**Saccharomyces cerevisiae ELO2 – Fatty acid elongase 2**

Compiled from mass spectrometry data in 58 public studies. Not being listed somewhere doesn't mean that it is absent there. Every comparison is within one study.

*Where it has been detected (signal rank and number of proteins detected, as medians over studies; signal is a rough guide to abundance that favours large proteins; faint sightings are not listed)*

cultured cells | rank 1400 of 3500 (47 studies, middle half 960 to 1800)
colonies | rank 1700 of 2500 (1 study)

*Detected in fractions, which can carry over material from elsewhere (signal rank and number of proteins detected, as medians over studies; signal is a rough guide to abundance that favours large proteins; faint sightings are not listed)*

cultured cells, 6,000 g pellet | rank 200 of 4000 (1 study)
cultured cells, vacuolar membrane | rank 210 of 2600 (1 study)
cultured cells, ER membranes, Rtn1 immunoisolation | rank 170 of 1600 (1 study)
cultured cells, 3,000 g pellet | rank 360 of 3900 (1 study)
cultured cells, 1,000 g pellet | rank 370 of 3900 (1 study)
cultured cells, 12,000 g pellet | rank 360 of 3600 (1 study)
cultured cells, ER membranes, Elo3 immunoisolation | rank 310 of 2100 (1 study)
cultured cells, carbonate-washed membranes | rank 540 of 2900 (1 study)
cultured cells, mitochondria | rank 740 of 3500 (2 studies, 640 to 840)
cultured cells, insoluble fraction | rank 710 of 3000 (2 studies, 580 to 840)
cultured cells, 24,000 g pellet | rank 800 of 3400 (1 study)

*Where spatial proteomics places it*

endoplasmic reticulum | yeast cells

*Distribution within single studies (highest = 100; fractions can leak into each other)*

fractions of cultured cells: ER membranes, Rtn1 immunoisolation 100, carbonate-washed membranes 20, crude membranes 8, whole 4
fractions of cultured cells: 6,000 g pellet 100, 3,000 g pellet 66, 1,000 g pellet 61, 12,000 g pellet 43, down to 24,000 g pellet 14

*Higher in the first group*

2 h recovery vs YPE growth, wild type — Saccharomyces cerevisiae cells — 2.1-fold (n=3)

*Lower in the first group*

tunicamycin (4 h) vs untreated — wild-type Saccharomyces cerevisiae cells grown in SCD medium — 1.6-fold (n=4)
42 °C for 60 min vs 25 °C, Hsf1-depleted Msn2/4-deleted cells — Saccharomyces cerevisiae cells — 1.6-fold (n=3)
37 °C for 60 min vs 25 °C, Hsf1-depleted Msn2/4-deleted cells — Saccharomyces cerevisiae cells — 1.7-fold (n=3)
2 h glycerol at 37°C vs glucose, wild type — Saccharomyces cerevisiae BY4741 cells — 2.5-fold (n=4)
atg13 pho81 double deletion vs wild type, both under phosphate starvation — Saccharomyces cerevisiae W303-derived yeast cells — 1.9-fold (n=3)
desiccated and rehydrated soluble fraction vs total lysate — clarified lysate of Saccharomyces cerevisiae BY4742 cells from log-phase culture — 5.4-fold (n=3)
8 mM DTT (2 h) vs untreated — whole-cell homogenate of Saccharomyces cerevisiae (strain SSY122) cells grown in SCD medium — quantified only in untreated (n=3)

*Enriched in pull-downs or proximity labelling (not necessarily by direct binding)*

ALFA-tagged Lcb1 pull-down vs untagged control pull-down — anti-ALFA pull-downs from Saccharomyces cerevisiae cells — 7.1-fold (n=3)
ALFA-tagged Lcb1 lacking transmembrane helix 1 pull-down vs untagged control pull-down — anti-ALFA pull-downs from Saccharomyces cerevisiae cells — 2.2-fold (n=3)

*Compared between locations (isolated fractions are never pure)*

Elo3-isolated ER membranes vs whole cell lysate — Saccharomyces cerevisiae cells expressing Elo3 bait grown in SCD complete medium — 13-fold higher (n=3)
Rtn1-isolated ER membranes vs whole cell lysate — Saccharomyces cerevisiae cells expressing Rtn1 bait grown in SCD complete medium — 11-fold higher (n=3)

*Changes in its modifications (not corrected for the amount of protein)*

S336 phosphorylation (P25358): rapamycin for 1 h vs untreated, in npr1 deletion cells — Saccharomyces cerevisiae cells grown in synthetic dextrose complete medium — 1.6-fold lower (n=3)
S336 phosphorylation (P25358): 8 days of starvation vs exponential growth, both untreated — Saccharomyces cerevisiae cells grown in SD medium — 37-fold lower (n=3)
S336 phosphorylation (P25358): starvation vs exponential growth — Saccharomyces cerevisiae BY4741 cells — 6.9-fold lower (n=2)
S338 phosphorylation (P25358): 8 days of starvation vs exponential growth, both untreated — Saccharomyces cerevisiae cells grown in SD medium — 63-fold lower (n=3)
S338 phosphorylation (P25358): starvation vs exponential growth — Saccharomyces cerevisiae BY4741 cells — 12-fold lower (n=2)
T334 phosphorylation (P25358): rapamycin for 1 h vs untreated, in npr1 deletion cells — Saccharomyces cerevisiae cells grown in synthetic dextrose complete medium — 1.5-fold lower (n=3)
T334 phosphorylation (P25358): 8 days of starvation vs exponential growth, both untreated — Saccharomyces cerevisiae cells grown in SD medium — 20-fold lower (n=3)
T334 phosphorylation (P25358): starvation vs exponential growth — Saccharomyces cerevisiae BY4741 cells — 10-fold lower (n=2)